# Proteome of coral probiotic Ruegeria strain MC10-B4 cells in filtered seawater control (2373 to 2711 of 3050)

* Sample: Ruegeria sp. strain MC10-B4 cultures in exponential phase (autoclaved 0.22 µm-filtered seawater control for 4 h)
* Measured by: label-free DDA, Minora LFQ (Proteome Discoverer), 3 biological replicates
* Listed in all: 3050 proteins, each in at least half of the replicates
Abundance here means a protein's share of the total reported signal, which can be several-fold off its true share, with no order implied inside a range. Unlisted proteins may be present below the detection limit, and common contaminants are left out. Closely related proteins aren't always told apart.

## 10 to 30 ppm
* A5_00064 (Tryptophan 2,3-dioxygenase)
* A5_00152 (hypothetical protein)
* A5_00284 (Denitrification regulatory protein NirQ)
* A5_00355 (4-aminobutyrate aminotransferase PuuE)
* A5_00603 (Heme-binding protein A)
* A5_00631 (hypothetical protein)
* A5_00715 (hypothetical protein)
* A5_00748 (Phenylserine dehydratase)
* A5_01054 (hypothetical protein)
* A5_01192 (Glutamine transport ATP-binding protein GlnQ)
* A5_01245 (Chromosome partition protein Smc)
* A5_01413 (Putative 2-hydroxyacid dehydrogenase)
* A5_01414 (putative FAD-linked oxidoreductase)
* A5_01460 (Outer membrane protein A)
* A5_01523 (Ethylmalonyl-CoA/methylmalonyl-CoA epimerase)
* A5_01561 (hypothetical protein)
* A5_01571 (hypothetical protein)
* A5_01612 (2',3'-cyclic-nucleotide 2'-phosphodiesterase)
* A5_01656 (hypothetical protein)
* A5_01657 (hypothetical protein)
* A5_01821 (tRNA-modifying protein YgfZ)
* A5_01917 (O-succinylhomoserine sulfhydrylase)
* A5_02148 (GMP synthase [glutamine-hydrolyzing])
* A5_02212 (Putative glutamate--cysteine ligase 2)
* A5_02238 (N-acetyl-gamma-glutamyl-phosphate reductase)
* A5_02257 (Fructose-bisphosphate aldolase class 1)
* A5_02342 (hypothetical protein)
* A5_02409 (Alanine--tRNA ligase)
* A5_02521 (Acyl-homoserine lactone acylase QuiP)
* A5_02560 (hypothetical protein)
* A5_02567 (hypothetical protein)
* A5_02578 (3-keto-5-aminohexanoate cleavage enzyme)
* A5_02593 (Guanidinobutyrase)
* A5_02594 (Agmatinase)
* A5_02621 (putative oxidoreductase)
* A5_02623 (ABC transporter ATP-binding protein uup)
* A5_02636 (Segregation and condensation protein A)
* A5_02829 (hypothetical protein)
* A5_02903 (2-ketogluconate reductase)
* A5_03286 (hypothetical protein)
* A5_03291 (hypothetical protein)
* A5_03306 (Succinylornithine transaminase/acetylornithine aminotransferase)
* A5_03425 (Outer membrane protein assembly factor BamA)
* A5_03436 (Peptidyl-tRNA hydrolase)
* A5_03512 (1,2-phenylacetyl-CoA epoxidase, subunit A)
* A5_03579 (putative ABC transporter ATP-binding protein)
* A5_03919 (hypothetical protein)
* A5_04091 (hypothetical protein)
* A5_04329 (Trifunctional nucleotide phosphoesterase protein YfkN)
* B4_00038 (Tetraacyldisaccharide 4'-kinase)
* B4_00044 (Metalloprotease PmbA)
* B4_00053 (hypothetical protein)
* B4_00090 (4-methylaminobutanoate oxidase (formaldehyde-forming))
* B4_00146 (Oxygen-independent coproporphyrinogen III oxidase)
* B4_00176 (hypothetical protein)
* B4_00346 (hypothetical protein)
* B4_00351 (IS5 family transposase IS4811)
* B4_00427 (hypothetical protein)
* B4_00563 (Lipopolysaccharide export system ATP-binding protein LptB)
* B4_00571 (HTH-type transcriptional regulator CynR)
* B4_00613 (hypothetical protein)
* B4_00637 (hypothetical protein)
* B4_00680 (hypothetical protein)
* B4_00732 (hypothetical protein)
* B4_00836 (Cell division protein ZapE)
* B4_00848 (putative fructoselysine utilization operon transcriptional repressor)
* B4_00886 (hypothetical protein)
* B4_00904 (2-dehydro-3-deoxy-6-phosphogalactonate aldolase)
* B4_00931 (Glucose-1-phosphate cytidylyltransferase)
* B4_00936 (putative glycosyltransferase)
* B4_00952 (hypothetical protein)
* B4_00960 (hypothetical protein)
* B4_01090 (Imidazole glycerol phosphate synthase subunit HisH)
* B4_01104 (hypothetical protein)
* B4_01122 (UDP-N-acetylenolpyruvoylglucosamine reductase)
* B4_01191 (2-hydroxy-6-oxononadienedioate/2-hydroxy-6- oxononatrienedioate hydrolase)
* B4_01195 (hypothetical protein)
* B4_01279 (hypothetical protein)
* B4_01326 (tRNA-dihydrouridine(20/20a) synthase)
* B4_01331 (Putative pre-16S rRNA nuclease)
* B4_01450 (hypothetical protein)
* B4_01554 (hypothetical protein)
* B4_01628 (hypothetical protein)
* B4_01634 (hypothetical protein)
* B4_01647 (hypothetical protein)
* B4_01678 (Ferredoxin-2)
* B4_01776 (Glutathione import ATP-binding protein GsiA)
* B4_01818 (Hydrogen peroxide-inducible genes activator)
* B4_01849 (DNA-binding transcriptional activator DecR)
* B4_01889 (Inner membrane protein YedI)
* B4_01919 (C4-dicarboxylate transport sensor protein DctB)
* B4_01976 (Phosphoribosyl-AMP cyclohydrolase)
* B4_01984 (Histidinol-phosphate aminotransferase)
* B4_02060 (hypothetical protein)
* B4_02114 (hypothetical protein)
* B4_02129 (Ribosomal large subunit pseudouridine synthase E)
* B4_02181 (Hydroxyacylglutathione hydrolase)
* B4_02254 (Sec-independent protein translocase protein TatC)
* B4_02339 (hypothetical protein)
* B4_02442 (hypothetical protein)
* B4_02446 (hypothetical protein)
* B4_02447 (Protein MtfA)
* B4_02471 (hypothetical protein)
* B4_02563 (hypothetical protein)
* B4_02572 (Phosphate regulon transcriptional regulatory protein PhoB)
* B4_02579 (hypothetical protein)
* B4_02611 (Selenide, water dikinase)
* B4_02613 (SOS response-associated protein YedK)
* B4_02641 (Phosphopentomutase)
* B4_02654 (hypothetical protein)
* B4_02673 (Glutamine transport ATP-binding protein GlnQ)
* B4_02810 (hypothetical protein)
* B4_02885 (hypothetical protein)
* B4_02928 (hypothetical protein)
* B4_02935 (4-methylaminobutanoate oxidase (formaldehyde-forming))
* B4_02987 (Alkaline phosphatase synthesis sensor protein PhoR)
* B4_03034 (Histidinol-phosphate aminotransferase)
* B4_03068 (hypothetical protein)
* B4_03070 (hypothetical protein)
* B4_03082 (hypothetical protein)
* B4_03146 (RTX-I toxin-activating lysine-acyltransferase ApxIC)
* B4_03236 (hypothetical protein)
* B4_03285 (HTH-type transcriptional repressor RspR)
* B4_03296 (hypothetical protein)
* B4_03302 (Ribonuclease G)
* B4_03440 ((S)-mandelate dehydrogenase)
* B4_03463 (HTH-type transcriptional regulator DegA)
* B4_03466 (Glucose--fructose oxidoreductase)
* B4_03593 (Carbon monoxide dehydrogenase large chain)
* B4_03600 (Maltose/maltodextrin import ATP-binding protein MalK)
* B4_03604 (HTH-type transcriptional repressor CytR)
* B4_03694 ((Z)-2-((N-methylformamido)methylene)-5- hydroxybutyrolactone dehydrogenase)
* B4_03731 (UvrABC system protein C)
* B4_03828 (hypothetical protein)
* B4_03838 (Molybdenum cofactor guanylyltransferase)
* B4_03839 (Molybdopterin-guanine dinucleotide biosynthesis adapter protein)
* B4_03957 (hypothetical protein)
* B4_04015 (NAD/NADP-dependent betaine aldehyde dehydrogenase)
* B4_04124 (hypothetical protein)
* B4_04258 (Sensor histidine kinase RcsC)
* B4_04260 (Aspartate/alanine antiporter)
* B4_04336 (Sulfopropanediol 3-dehydrogenase)
* B4_04393 (CCA-adding enzyme)
* B4_04414 (Ribokinase)
* B4_04462 (Photosynthetic apparatus regulatory protein RegA)
* B4_04480 (Iron-sulfur cluster carrier protein)
* B4_04490 (hypothetical protein)
* B4_04505 (hypothetical protein)
* B4_04554 (D-inositol-3-phosphate glycosyltransferase)
* B4_04630 (hypothetical protein)
* B4_04654 (hypothetical protein)
* B4_04714 (Ribosome maturation factor RimP)
* B4_04764 (hypothetical protein)
* B4_04814 (SsrA-binding protein)
* B4_04830 (hypothetical protein)
* B4_04833 (hypothetical protein)
* B4_04986 (hypothetical protein)
* B4_05263 (hypothetical protein)
* B4_05423 (DNA replication and repair protein RecF)
* B4_05425 (hypothetical protein)
* BG7_00066 (3-hydroxyacyl-[acyl-carrier-protein] dehydratase FabZ)
* BG7_00093 (Lipopolysaccharide export system ATP-binding protein LptB)
* BG7_00207 (hypothetical protein)
* BG7_00229 (Phosphoribosylformylglycinamidine synthase subunit PurS)
* BG7_00510 (Disulfide-bond oxidoreductase YfcG)
* BG7_00566 (hypothetical protein)
* BG7_01155 (putative succinyl-CoA:3-ketoacid coenzyme A transferase subunit B)
* BG7_01225 (Outer membrane protein assembly factor BamA)
* BG7_01247 (30S ribosomal protein S1)
* BG7_01268 (3-hydroxydecanoyl-[acyl-carrier-protein] dehydratase)
* BG7_01376 (Peptide deformylase)
* BG7_01435 (Long-chain-fatty-acid--CoA ligase)
* BG7_02011 (hypothetical protein)
* BG7_02047 (Ubiquinone biosynthesis O-methyltransferase)
* BG7_02434 (HTH-type transcriptional regulator DmlR)
* BG7_02593 (Ubiquinone hydroxylase UbiL)
* BG7_02597 (Outer-membrane lipoprotein carrier protein)
* BG7_02716 (50S ribosomal protein L15)
* BG7_02830 (Histidinol-phosphate aminotransferase)
* BG7_03315 (hypothetical protein)
* BG7_03421 (Aspartate aminotransferase)
* BG7_03455 (RNA polymerase-binding transcription factor DksA)
* BG7_03501 (Guanidinobutyrase)
* BG7_04118 (hypothetical protein)

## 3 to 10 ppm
* A5_00072 (Ubiquinone biosynthesis O-methyltransferase)
* A5_00098 (Flagellar L-ring protein)
* A5_00123 (hypothetical protein)
* A5_00141 (hypothetical protein)
* A5_00182 (Iron uptake protein A1)
* A5_00187 (hypothetical protein)
* A5_00237 (hypothetical protein)
* A5_00249 (Diaminopimelate epimerase)
* A5_00356 (Glutarate-semialdehyde dehydrogenase)
* A5_00366 (hypothetical protein)
* A5_00375 (Adenosylhomocysteinase)
* A5_00404 (hypothetical protein)
* A5_00695 (hypothetical protein)
* A5_00816 (2-amino-5-chloromuconic acid deaminase)
* A5_00819 (Outer-membrane lipoprotein carrier protein)
* A5_00932 (50S ribosomal protein L29)
* A5_01200 (Maleylpyruvate isomerase)
* A5_01209 (hypothetical protein)
* A5_01337 (Beta-glucosidase A)
* A5_01353 (hypothetical protein)
* A5_01371 (hypothetical protein)
* A5_01639 (hypothetical protein)
* A5_01715 (Guanidinobutyrase)
* A5_01816 (Cobyric acid synthase)
* A5_01958 (hypothetical protein)
* A5_01996 (hypothetical protein)
* A5_02007 (hypothetical protein)
* A5_02061 (D-erythritol 1-phosphate dehydrogenase)
* A5_02139 (hypothetical protein)
* A5_02302 (Methylenetetrahydrofolate--tRNA-(uracil-5-)-methyltransferase TrmFO)
* A5_02345 (Gamma-glutamyl phosphate reductase)
* A5_02389 (hypothetical protein)
* A5_02439 (Ribosomal large subunit pseudouridine synthase E)
* A5_02491 (6-phosphogluconolactonase)
* A5_02562 (5'-nucleotidase SurE)
* A5_02582 (cytosol aminopeptidase)
* A5_02648 (hypothetical protein)
* A5_02654 (Ribosomal RNA large subunit methyltransferase I)
* A5_02683 (hypothetical protein)
* A5_02991 (hypothetical protein)
* A5_03161 (Thymidylate kinase)
* A5_03202 (NADH-quinone oxidoreductase chain 5)
* A5_03225 (Acetylornithine deacetylase)
* A5_03309 (hypothetical protein)
* A5_03391 (hypothetical protein)
* A5_03392 (hypothetical protein)
* A5_03415 (hypothetical protein)
* A5_03513 (1,2-phenylacetyl-CoA epoxidase, subunit E)
* A5_03566 (Lysine--tRNA ligase)
* A5_03567 (hypothetical protein)
* A5_03569 (D-alanyl-D-alanine carboxypeptidase DacB)
* A5_03577 (hypothetical protein)
* A5_03908 (hypothetical protein)
* A5_04051 (Taurine-binding periplasmic protein)
* A5_04140 (hypothetical protein)
* A5_04142 (hypothetical protein)
* A5_04168 (FAD:protein FMN transferase)
* A5_04223 (hypothetical protein)
* A5_04290 (Solute-binding protein)
* A5_04322 (Universal stress protein F)
* B4_00048 (hypothetical protein)
* B4_00103 (tRNA 5-methylaminomethyl-2-thiouridine biosynthesis bifunctional protein MnmC)
* B4_00179 (hypothetical protein)
* B4_00214 (N-acetylmannosamine kinase)
* B4_00275 (L-fuconate dehydratase)
* B4_00303 (hypothetical protein)
* B4_00585 (IS3 family transposase ISRosp1)
* B4_00708 (Cyclopropane-fatty-acyl-phospholipid synthase)
* B4_00862 (5-keto-4-deoxy-D-glucarate aldolase)
* B4_00896 (Oligo-1,6-glucosidase 1)
* B4_00948 (hypothetical protein)
* B4_00983 (Nitroreductase NfnB)
* B4_01280 (hypothetical protein)
* B4_01283 (hypothetical protein)
* B4_01333 (Sarcosine oxidase subunit beta)
* B4_01400 (GTP 3',8-cyclase)
* B4_01458 (Phosphoglycolate phosphatase)
* B4_01573 (hypothetical protein)
* B4_01588 (hypothetical protein)
* B4_01611 (Ferredoxin-6)
* B4_01653 (2-hydroxychromene-2-carboxylate isomerase)
* B4_01750 (putative ABC transporter ATP-binding protein YheS)
* B4_01771 (Putative zinc metalloprotease Rip3)
* B4_02009 (Glutamate 5-kinase)
* B4_02091 (Polyphosphate:AMP phosphotransferase)
* B4_02132 (hypothetical protein)
* B4_02312 (Ribosomal RNA small subunit methyltransferase A)
* B4_02391 (hypothetical protein)
* B4_02561 (Citrate synthase)
* B4_02612 (tRNA 2-selenouridine synthase)
* B4_02742 (Ornithine carbamoyltransferase)
* B4_02748 (hypothetical protein)
* B4_02826 (tRNA(Ile)-lysidine synthase)
* B4_02873 (hypothetical protein)
* B4_02877 (HTH-type transcriptional regulator CynR)
* B4_02925 (S-(hydroxymethyl)mycothiol dehydrogenase)
* B4_02964 (hypothetical protein)
* B4_03109 (hypothetical protein)
* B4_03187 (Histone deacetylase-like amidohydrolase)
* B4_03452 (HTH-type transcriptional repressor CytR)
* B4_03509 (hypothetical protein)
* B4_03661 (hypothetical protein)
* B4_03966 (Ribosomal RNA large subunit methyltransferase J)
* B4_03973 (4-methylaminobutanoate oxidase (formaldehyde-forming))
* B4_03984 (SOS response-associated protein YedK)
* B4_04012 (hypothetical protein)
* B4_04089 (HTH-type transcriptional regulator HdfR)
* B4_04156 (hypothetical protein)
* B4_04201 (hypothetical protein)
* B4_04271 (ECF RNA polymerase sigma factor SigW)
* B4_04321 (Glycerol-3-phosphate dehydrogenase)
* B4_04387 (hypothetical protein)
* B4_04464 (hypothetical protein)
* B4_04488 (hypothetical protein)
* B4_04649 (Ribosomal RNA large subunit methyltransferase H)
* B4_04718 (hypothetical protein)
* B4_04737 (HTH-type transcriptional repressor ComR)
* B4_04811 (putative aminopeptidase)
* B4_04813 (Isopentenyl-diphosphate Delta-isomerase)
* B4_04940 (Leucine--tRNA ligase)
* B4_04946 (Pyridoxal phosphate homeostasis protein)
* B4_05143 (hypothetical protein)
* B4_05214 (Glycine cleavage system transcriptional activator)
* BG7_00057 (Acrylyl-CoA reductase AcuI)
* BG7_00130 (Protein YrdA)
* BG7_00228 (Alcohol dehydrogenase)
* BG7_00242 (hypothetical protein)
* BG7_00445 (Ferredoxin-2)
* BG7_00811 (Cell division protein FtsZ)
* BG7_00953 (Periplasmic dipeptide transport protein)
* BG7_01129 (hypothetical protein)
* BG7_01163 (hypothetical protein)
* BG7_01319 (Phosphate-import ATP-binding protein PhnC)
* BG7_01554 (hypothetical protein)
* BG7_02042 (hypothetical protein)
* BG7_02066 (Leucine-responsive regulatory protein)
* BG7_02110 (hypothetical protein)
* BG7_02246 (Taurine-binding periplasmic protein)
* BG7_02338 (hypothetical protein)
* BG7_02446 (Peroxiredoxin)
* BG7_02532 (Putrescine-binding periplasmic protein SpuD)
* BG7_02605 (Free methionine-R-sulfoxide reductase)
* BG7_02820 (Tn3 family transposase TnXax1)
* BG7_02878 (Thioredoxin reductase)
* BG7_02931 (Inositol-1-monophosphatase)
* BG7_03114 (hypothetical protein)
* BG7_03127 (Lysine 6-dehydrogenase)
* BG7_03475 (hypothetical protein)
* BG7_03545 (Amidophosphoribosyltransferase)
* BG7_03945 (hypothetical protein)
* BG7_04029 (hypothetical protein)
* BG7_04069 (HTH-type transcriptional regulator LutR)
* BG7_04084 (hypothetical protein)
* BG7_04304 (hypothetical protein)
* BG7_04347 (hypothetical protein)